Title: Proteins of the juvenile rat ovary on postnatal day 17 (vehicle controls) (rows 1–218 of 2406)

Ovaries were taken from 17-day-old female Wistar rats whose mothers received corn oil by gavage during pregnancy and lactation, as the vehicle control for a study of endocrine-disrupting chemical mixtures. At this age the ovary contains follicles at every stage from primordial to antral, and the pups are still suckling. Each ovary was extracted whole, so the material includes oocytes, granulosa and theca cells, stroma and the blood within the tissue.

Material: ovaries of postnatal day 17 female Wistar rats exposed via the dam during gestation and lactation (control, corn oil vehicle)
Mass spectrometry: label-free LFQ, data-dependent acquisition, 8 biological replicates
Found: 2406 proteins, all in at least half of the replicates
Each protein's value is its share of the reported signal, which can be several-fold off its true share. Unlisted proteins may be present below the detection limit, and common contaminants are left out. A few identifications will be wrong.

Alb (Albumin) [P02770]: 53000 ppm; Actg1 (Actin, cytoplasmic 2) [P63259]: 36000 ppm; Hist1h2bl (Histone H2B type 1) [Q00715]: 32000 ppm; H2aj/H2ac25 (Histone H2A.J) [A9UMV8]: 29000 ppm; H4c2 (Histone H4) [P62804]: 24000 ppm; Tubb4b (Tubulin beta-4B chain) [Q6P9T8]: 20000 ppm; Tuba1b/Tuba4a (Tubulin alpha-1B chain) [Q6P9V9]: 16000 ppm; Eef1a1 (Elongation factor 1-alpha 1) [P62630]: 15000 ppm; Col6a3 [D4A111]: 15000 ppm; Hist2h3c2 (Histone H3) [D3ZJ08]: 14000 ppm; Gapdh (Glyceraldehyde-3-phosphate dehydrogenase) [P04797]: 12000 ppm; Gsta3 (Glutathione S-transferase alpha-3) [P04904]: 8300 ppm; Ppia (Peptidyl-prolyl cis-trans isomerase A) [P10111]: 8000 ppm; Hmgcs2 (Hydroxymethylglutaryl-CoA synthase, mitochondrial) [P22791]: 7900 ppm; Eef2 (Elongation factor 2) [P05197]: 7600 ppm; Atp5f1b (ATP synthase F(1) complex catalytic subunit beta, mitochondrial) [P10719]: 7400 ppm; Serpinh1 (Serpin H1) [P29457]: 6900 ppm; Hspd1 (60 kDa heat shock protein, mitochondrial) [P63039]: 6800 ppm; Hsd3b1 (3 beta-hydroxysteroid dehydrogenase/Delta 5-->4-isomerase type 1) [P22071]: 6600 ppm; Hbb (Hemoglobin subunit beta-1) [P02091]: 5800 ppm; Hspa8 (Heat shock cognate 71 kDa protein) [P63018]: 5800 ppm; Ptbp1 (Polypyrimidine tract-binding protein 1) [Q00438]: 5500 ppm; Atp5f1a (ATP synthase F(1) complex subunit alpha, mitochondrial) [P15999]: 5200 ppm; Hsp90b1 (Endoplasmin) [Q66HD0]: 5100 ppm; Vim (Vimentin) [P31000]: 5100 ppm; Pebp1 (Phosphatidylethanolamine-binding protein 1) [P31044]: 4900 ppm; Flna [C0JPT7]: 4900 ppm; H3-3b (Histone H3.3) [P84245]: 4700 ppm.
Hba1 (Hemoglobin subunit alpha-1/2) [P01946]: 4600 ppm; Gstm2 (Glutathione S-transferase Mu 2) [P08010]: 4400 ppm; Afp (Alpha-fetoprotein) [G3V6D0]: 4300 ppm; Cyp11a1 (Cholesterol side-chain cleavage enzyme, mitochondrial) [P14137]: 4300 ppm; Cltc (Clathrin heavy chain 1) [P11442]: 4000 ppm; Hnrnpa3 (Heterogeneous nuclear ribonucleoprotein A3) [Q6URK4]: 4000 ppm; Akr1b8 [G3V786]: 3900 ppm; Hnrnpa2b1 (Heterogeneous nuclear ribonucleoproteins A2/B1) [A7VJC2]: 3900 ppm; Ldha (L-lactate dehydrogenase A chain) [P04642]: 3900 ppm; Tkt (Transketolase) [P50137]: 3800 ppm; Pdia3 (Protein disulfide-isomerase A3) [P11598]: 3600 ppm; Tubb5 (Tubulin beta-5 chain) [P69897]: 3600 ppm; Aldh2 (Aldehyde dehydrogenase, mitochondrial) [P11884]: 3600 ppm; Col6a1 (Collagen alpha-1(VI) chain) [D3ZUL3]: 3600 ppm; Hnrnpk (Heterogeneous nuclear ribonucleoprotein K) [P61980]: 3400 ppm; Vcp (Transitional endoplasmic reticulum ATPase) [P46462]: 3300 ppm; Col6a2 (Collagen type VI alpha 2 chain) [F1LNH3]: 3200 ppm; Slc25a4 (ADP/ATP translocase 1) [Q05962]: 3200 ppm; Ass1 (Argininosuccinate synthase) [P09034]: 3100 ppm; Eno1 (Alpha-enolase) [P04764]: 3100 ppm; Hnrnpu (Heterogeneous nuclear ribonucleoprotein U) [Q6IMY8]: 3000 ppm; Akr1b1 (Aldo-keto reductase family 1 member B1) [P07943]: 3000 ppm; Pkm (Pyruvate kinase PKM) [P11980]: 2900 ppm; Aldoa (Fructose-bisphosphate aldolase A) [P05065]: 2900 ppm; Hspa5 (Endoplasmic reticulum chaperone BiP) [P06761]: 2800 ppm; Hsp90ab1 (Heat shock protein HSP 90-beta) [P34058]: 2700 ppm; Cfl1 (Cofilin-1) [P45592]: 2700 ppm; Anxa2 (Annexin A2) [Q07936]: 2600 ppm.
Cbr1 [A0A096MJ24]: 2600 ppm; Uba1 (Ubiquitin-like modifier-activating enzyme 1) [Q5U300]: 2600 ppm; Eef1g (Elongation factor 1-gamma) [Q68FR6]: 2600 ppm; Ldhb (L-lactate dehydrogenase B chain) [P42123]: 2500 ppm; Hadha (Trifunctional enzyme subunit alpha, mitochondrial) [Q64428]: 2500 ppm; Prdx2 (Peroxiredoxin-2) [P35704]: 2500 ppm; Pgk1 (Phosphoglycerate kinase 1) [P16617]: 2400 ppm; Padi6 (Protein-arginine deiminase) [D4ABN7]: 2400 ppm; Rpsa (Small ribosomal subunit protein uS2) [P38983]: 2400 ppm; Hnrnpl (Heterogeneous nuclear ribonucleoprotein L) [F1LQ48]: 2300 ppm; Prdx1 (Peroxiredoxin-1) [Q63716]: 2200 ppm; Rpl7 (Large ribosomal subunit protein uL30) [P05426]: 2200 ppm; Acaa2 (3-ketoacyl-CoA thiolase, mitochondrial) [P13437]: 2200 ppm; Park7 (Parkinson disease protein 7 homolog) [O88767]: 2100 ppm; Actn1 (Alpha-actinin-1) [Q9Z1P2]: 2100 ppm; Anxa6 (Annexin A6) [P48037]: 2100 ppm; Me1 (NADP-dependent malic enzyme) [P13697]: 2100 ppm; Hspe1 (10 kDa heat shock protein, mitochondrial) [P26772]: 2100 ppm; Dpysl2 (Dihydropyrimidinase-related protein 2) [P47942]: 2000 ppm; Calr (Calreticulin) [P18418]: 2000 ppm; Apoa1 (Apolipoprotein A-I) [P04639]: 2000 ppm; Gdi2 (Rab GDP dissociation inhibitor beta) [P50399]: 2000 ppm; Hnrnpm (Heterogeneous nuclear ribonucleoprotein M) [Q62826]: 2000 ppm; Hnrnpf (Heterogeneous nuclear ribonucleoprotein F) [Q794E4]: 2000 ppm; P4hb (Protein disulfide-isomerase) [P04785]: 2000 ppm; Hnrnpa1 (Heterogeneous nuclear ribonucleoprotein A1) [P04256]: 1900 ppm; Idh2 (Isocitrate dehydrogenase [NADP], mitochondrial) [P56574]: 1900 ppm; Pgam1 (Phosphoglycerate mutase 1) [P25113]: 1900 ppm.
Ahnak [M0R9D5]: 1900 ppm; Hsd3b (3 beta-hydroxysteroid dehydrogenase/Delta 5-->4-isomerase type 2) [P22072]: 1900 ppm; Ganab (Glucosidase II alpha subunit) [D3ZAN3]: 1900 ppm; Myl6 (Myosin light polypeptide 6) [Q64119]: 1900 ppm; Cs (Citrate synthase, mitochondrial) [Q8VHF5]: 1800 ppm; Ywhae (14-3-3 protein epsilon) [P62260]: 1800 ppm; Nme2 (Nucleoside diphosphate kinase B) [P19804]: 1800 ppm; Gstm1 (Glutathione S-transferase Mu 1) [P04905]: 1800 ppm; Gsta4 (Glutathione S-transferase alpha-4) [P14942]: 1800 ppm; Rplp1 (Large ribosomal subunit protein P1) [P19944]: 1800 ppm; Ran/Rasl2-9 (GTP-binding nuclear protein Ran) [P62828]: 1700 ppm; Rack1 (Small ribosomal subunit protein RACK1) [P63245]: 1700 ppm; Ddx39b (Spliceosome RNA helicase Ddx39b) [Q63413]: 1700 ppm; Tpi1 (Triosephosphate isomerase) [P48500]: 1700 ppm; Isyna1 (Inositol-3-phosphate synthase 1) [Q6AYK3]: 1700 ppm; C3 (Complement C3) [P01026]: 1600 ppm; Uchl1 (Ubiquitin carboxyl-terminal hydrolase isozyme L1) [Q00981]: 1600 ppm; Gstp1 (Glutathione S-transferase P) [P04906]: 1600 ppm; Tln1 (Talin 1) [G3V852]: 1600 ppm; H1-4 (Histone H1.4) [P15865]: 1600 ppm; Pfn1 (Profilin-1) [P62963]: 1600 ppm; Phb1 (Prohibitin 1) [P67779]: 1600 ppm; Prdx6 (Peroxiredoxin-6) [O35244]: 1500 ppm; Akr1c9 (3-alpha-hydroxysteroid dehydrogenase) [P23457]: 1500 ppm; Cct2 (T-complex protein 1 subunit beta) [Q5XIM9]: 1500 ppm; S100a11 (Protein S100-A11) [Q6B345]: 1500 ppm; Gpi (Glucose-6-phosphate isomerase) [Q6P6V0]: 1500 ppm; Mdh2 (Malate dehydrogenase, mitochondrial) [P04636]: 1500 ppm.
Hnrnpd (Heterogeneous nuclear ribonucleoprotein D0) [Q9JJ54]: 1500 ppm; Anxa5 (Annexin A5) [P14668]: 1500 ppm; Hadhb (Trifunctional enzyme subunit beta, mitochondrial) [Q60587]: 1500 ppm; Tardbp [I6L9G6]: 1500 ppm; Eif4a1 (RNA helicase) [Q6P3V8]: 1400 ppm; Npm1 (Nucleophosmin) [P13084]: 1400 ppm; Hnrnpab (Heterogeneous nuclear ribonucleoprotein A/B) [Q9QX80]: 1400 ppm; Rps15 (Small ribosomal subunit protein uS19) [P62845]: 1400 ppm; Got2 (Aspartate aminotransferase, mitochondrial) [P00507]: 1400 ppm; Calm1 (Calmodulin) [D4ABV5]: 1400 ppm; Rpl4 (Large ribosomal subunit protein uL4) [P50878]: 1400 ppm; Lgals1 (Galectin-1) [P11762]: 1400 ppm; Dync1h1 (Cytoplasmic dynein 1 heavy chain 1) [P38650]: 1400 ppm; Pdia6 (Protein disulfide-isomerase A6) [Q63081]: 1400 ppm; Rpl3 (Large ribosomal subunit protein uL3) [P21531]: 1400 ppm; Cnn3 (Calponin-3) [P37397]: 1300 ppm; Tpp2 (Tripeptidyl-peptidase 2) [Q64560]: 1300 ppm; Mdh1 (Malate dehydrogenase, cytoplasmic) [O88989]: 1300 ppm; Nono (Non-POU domain-containing octamer-binding protein) [Q5FVM4]: 1300 ppm; Vdac1 (Non-selective voltage-gated ion channel VDAC1) [Q9Z2L0]: 1300 ppm; Eif5a (Eukaryotic translation initiation factor 5A-1) [Q3T1J1]: 1300 ppm; Ywhag (14-3-3 protein gamma) [P61983]: 1300 ppm; Acsbg1 (Long-chain-fatty-acid--CoA ligase ACSBG1) [Q924N5]: 1300 ppm; Prkar2b (cAMP-dependent protein kinase type II-beta regulatory subunit) [P12369]: 1200 ppm; Got1 (Aspartate aminotransferase, cytoplasmic) [P13221]: 1200 ppm; Pabpc1 (Polyadenylate-binding protein 1) [Q9EPH8]: 1200 ppm; Rbbp7 (Histone-binding protein RBBP7) [Q71UF4]: 1200 ppm; Ahsg (Alpha-2-HS-glycoprotein) [P24090]: 1200 ppm.
Cox6a1 (Cytochrome c oxidase subunit 6A1, mitochondrial) [P10818]: 1200 ppm; Rps3 (Small ribosomal subunit protein uS3) [P62909]: 1200 ppm; Ywhaq (14-3-3 protein theta) [P68255]: 1200 ppm; Aldh9a1 (4-trimethylaminobutyraldehyde dehydrogenase) [Q9JLJ3]: 1200 ppm; Col14a1 (Collagen alpha-1(XIV) chain) [D3ZZT9]: 1200 ppm; Ckb (Creatine kinase B-type) [P07335]: 1200 ppm; Rps4x (Small ribosomal subunit protein eS4) [P62703]: 1200 ppm; Cct7 (T-complex protein 1 subunit eta) [D4AC23]: 1200 ppm; Pygb (Glycogen phosphorylase, brain form) [P53534]: 1200 ppm; Ppib (Peptidyl-prolyl cis-trans isomerase B) [P24368]: 1100 ppm; Cct6a (T-complex protein 1 subunit zeta) [Q3MHS9]: 1100 ppm; Trim28 (Transcription intermediary factor 1-beta) [O08629]: 1100 ppm; Sptan1 (Spectrin alpha chain, non-erythrocytic 1) [P16086]: 1100 ppm; Pnp (Purine nucleoside phosphorylase) [P85973]: 1100 ppm; Copa (Coatomer subunit alpha) [G3V6T1]: 1100 ppm; Fdxr (NADPH:adrenodoxin oxidoreductase, mitochondrial) [P56522]: 1100 ppm; Hspa4 (Heat shock 70 kDa protein 4) [O88600]: 1100 ppm; Aco2 (Aconitate hydratase, mitochondrial) [Q9ER34]: 1100 ppm; Hspa9 (Stress-70 protein, mitochondrial) [P48721]: 1100 ppm; Hyou1 (Hypoxia up-regulated protein 1) [Q63617]: 1100 ppm; Tuba1a (Tubulin alpha-1A chain) [P68370]: 1100 ppm; Slc25a5 (ADP/ATP translocase 2) [Q09073]: 1100 ppm; Phb2 (Prohibitin-2) [Q5XIH7]: 1000 ppm; Rps10l6 (Small ribosomal subunit protein eS10) [D3ZJY5]: 1000 ppm; Actn4 (Alpha-actinin-4) [Q9QXQ0]: 1000 ppm; Rps2 (Small ribosomal subunit protein uS5) [P27952]: 1000 ppm; Ctsb (Cathepsin B) [P00787]: 990 ppm; Cct5 (T-complex protein 1 subunit epsilon) [Q68FQ0]: 990 ppm.
Cand1 (Cullin-associated NEDD8-dissociated protein 1) [P97536]: 970 ppm; Eprs1 (Bifunctional glutamate/proline--tRNA ligase) [Q6TXE9]: 970 ppm; Snd1 (Staphylococcal nuclease domain-containing protein 1) [Q66X93]: 960 ppm; Rps7 (Small ribosomal subunit protein eS7) [P62083]: 960 ppm; Rbm3 (RNA-binding protein 3) [Q925G0]: 960 ppm; Kpnb1 (Importin subunit beta-1) [P52296]: 960 ppm; Tagln2 (Transgelin-2) [Q5XFX0]: 950 ppm; Tcp1 (T-complex protein 1 subunit alpha) [P28480]: 940 ppm; Rplp0 (Large ribosomal subunit protein uL10) [P19945]: 940 ppm; Cap1 (Adenylyl cyclase-associated protein 1) [Q08163]: 940 ppm; Cyp17a1 (Steroid 17-alpha-hydroxylase/17,20 lyase) [P11715]: 940 ppm; Hsd17b4 (Peroxisomal multifunctional enzyme type 2) [P97852]: 930 ppm; Glud1 (Glutamate dehydrogenase 1, mitochondrial) [P10860]: 910 ppm; Rpl7a (Large ribosomal subunit protein eL8) [P62425]: 910 ppm; Psmb2 (Proteasome subunit beta type-2) [P40307]: 900 ppm; Pcbp2 (Poly(RC) binding protein 2) [Q6AYU5]: 900 ppm; Pafah1b2 (Platelet-activating factor acetylhydrolase IB subunit alpha2) [O35264]: 890 ppm; Dstn (Destrin) [Q7M0E3]: 890 ppm; Rps3a (Small ribosomal subunit protein eS1) [P49242]: 890 ppm; Ywhaz (14-3-3 protein zeta/delta) [P63102]: 870 ppm; Rpl5 (Large ribosomal subunit protein uL18) [P09895]: 870 ppm; Usp5 (Ubiquitin carboxyl-terminal hydrolase) [D3ZVQ0]: 870 ppm; Ppp2cb/Ppp2ca (Serine/threonine-protein phosphatase 2A catalytic subunit beta isoform) [P62716]: 860 ppm; Idh1 (Isocitrate dehydrogenase [NADP] cytoplasmic) [P41562]: 860 ppm; Txn (Thioredoxin) [P11232]: 860 ppm; Iqgap1 [G3V7Q7]: 850 ppm; Prdx3 (Thioredoxin-dependent peroxide reductase, mitochondrial) [Q9Z0V6]: 850 ppm; Txndc5 (Thioredoxin domain-containing protein 5) [D3ZZC1]: 850 ppm.
Rps8 (Small ribosomal subunit protein eS8) [P62243]: 840 ppm; Gnb2 (Guanine nucleotide-binding protein G(I)/G(S)/G(T) subunit beta-2) [P54313]: 840 ppm; Tpt1 (Translationally-controlled tumor protein) [P63029]: 830 ppm; Actr3 (Actin-related protein 3) [Q4V7C7]: 830 ppm; Sdha (Succinate dehydrogenase [ubiquinone] flavoprotein subunit, mitochondrial) [Q920L2]: 830 ppm; Rps13 (Small ribosomal subunit protein uS15) [P62278]: 830 ppm; Acly (ATP-citrate synthase) [P16638]: 820 ppm; Lmnb1 (Lamin-B1) [P70615]: 820 ppm; Tagln (Transgelin) [P31232]: 810 ppm; Arhgdia (Rho GDP-dissociation inhibitor 1) [Q5XI73]: 810 ppm; Cct3 (T-complex protein 1 subunit gamma) [Q6P502]: 810 ppm; Rpl6 (Large ribosomal subunit protein eL6) [P21533]: 810 ppm; Pls3 (Plastin-3) [Q63598]: 810 ppm; Paics (Bifunctional phosphoribosylaminoimidazole carboxylase/phosphoribosylaminoimidazole succinocarboxamide synthetase) [P51583]: 810 ppm; Set (Protein SET) [Q63945]: 800 ppm; Ddx17 (RNA helicase) [E9PT29]: 790 ppm; Aco1 (Aconitate hydratase) [G3V6S2]: 780 ppm; Lum (Lumican) [P51886]: 770 ppm; Rbbp4 (RB binding protein 4, chromatin remodeling factor like 1) [D4A250]: 770 ppm; Sod1 (Superoxide dismutase [Cu-Zn]) [P07632]: 770 ppm; Pgd (6-phosphogluconate dehydrogenase, decarboxylating) [P85968]: 770 ppm; Aprt (Adenine phosphoribosyltransferase) [P36972]: 770 ppm.

Albumin leads the list, and haemoglobin chains and alpha-fetoprotein are also high, so plasma from the pup's circulation contributes substantially; alpha-fetoprotein is still abundant in rat serum at this age. The steroidogenic enzymes 3-beta-hydroxysteroid dehydrogenase and cholesterol side-chain cleavage enzyme rank highly, which fits active theca and granulosa cells. Collagen VI chains mark the ovarian stroma.